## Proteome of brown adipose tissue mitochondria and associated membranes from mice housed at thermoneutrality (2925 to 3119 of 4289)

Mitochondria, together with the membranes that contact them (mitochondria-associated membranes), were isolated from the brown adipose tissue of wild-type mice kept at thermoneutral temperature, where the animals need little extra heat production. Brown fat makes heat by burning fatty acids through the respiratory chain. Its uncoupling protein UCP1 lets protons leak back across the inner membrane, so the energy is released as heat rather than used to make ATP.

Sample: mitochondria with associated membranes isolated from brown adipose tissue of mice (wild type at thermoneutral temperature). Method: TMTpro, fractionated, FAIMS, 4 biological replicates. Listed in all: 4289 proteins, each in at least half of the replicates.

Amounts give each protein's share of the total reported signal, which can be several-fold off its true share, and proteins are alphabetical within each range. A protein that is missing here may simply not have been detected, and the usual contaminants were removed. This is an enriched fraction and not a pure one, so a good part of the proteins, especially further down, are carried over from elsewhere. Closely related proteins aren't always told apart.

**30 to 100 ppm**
Abcb9; Actr10; Adnp; Afg2a; Agpat1; Alcam; Ap3m1; Ap3s1; Arfgef1; Arhgdib; Arrb1; Ascc3; Atp2c1; Atp6v1d; Birc6; Bms1; Brd3; Bsn; Bst2; C1qtnf9; Cacnb1; Carm1; Casq2; Cbx5; Cd163; Cd2ap; Cd59a; Cd81; Cdc5l.
Cdip1; Cfb; Cfl2; Cirbp; Ckmt1; Clasp2; Cmtm4; Cope; Copg2; Cox10; Cox19; Crk; Csk; Csnk1g1; Cstf3; Cul1; Dctn3; Ddah2; Ddt; Dhx57; Dis3; Dnajb2; Dnlz; Dnmt1; Ebna1bp2; Eif1ax; Eif4e; Elmo2; Emc4.
Entpd1; Ephb3; Erbin; Eri3; Exoc2; Exoc8; Fdps; Fmr1; Gcc2; Gipc1; Glyr1; Gmpr; Golga3; Gorasp2; Gripap1; Gtf3c4; Gypc; Higd1a; Hnrnpab; Hspa1l; Igkc; Ikbip; Impa1; Ipo11; Irf2bpl; Kif13a; Klc4; Krt8; Lancl2.
Larp4b; Larp7; Lgals3; Lpcat3; Lrsam1; Lsm2; Lsm8; Lss; Mad2l1; Mal2; Mapt; Metap1; Mfge8; Mon2; Mprip; Mtnd4l; Mug1; Mylk; Nat8l; Nefl; Neu1; Noc2l; Nudt21; Nudt3; Nup160; Nup188; Ostm1; Palld; Pdcd6.
Pdxk; Pex1; Pf4; Phgdh; Pigs; Plcd1; Plin5; Plod1; Poglut1; Polg; Pomgnt1; Ppat; Ppme1; Ppp1r10; Ppp1r21; Pptc7; Praf2; Prpf40a; Ptprf; Q3TQI7 (Splicing factor C9orf78 homolog); Qki; Rab22a; Rab33a; Rab33b; Rabgap1; Rabl3; Rai14; Rcn1; Rfc2.
Rfk; Ric8a; Rpp14; Scrn1; Sec24a; Selenot; Serpina1e; Serpina3n; Sfxn4; Skic3; Skt; Slc15a4; Slc25a29; Slc29a1; Slc4a1ap; Slc7a5; Smpd1; Snap29; Snrpa1; Snrpd3; Srm; Srsf10; Stag2; Sympk; Synpo2; Tbc1d32; Timm8b; Tlcd1; Tlk1.
Tmco5b; Tmed1; Tmed7; Tmem160; Tmod1; Tra2a; Trabd; Triobp; Tubgcp2; Tubgcp3; Twf2; Ubac2; Ubxn8; Ufc1; Vps33b; Vps45; Xab2; Xpnpep1; Xpo4; Ylpm1; Znf326.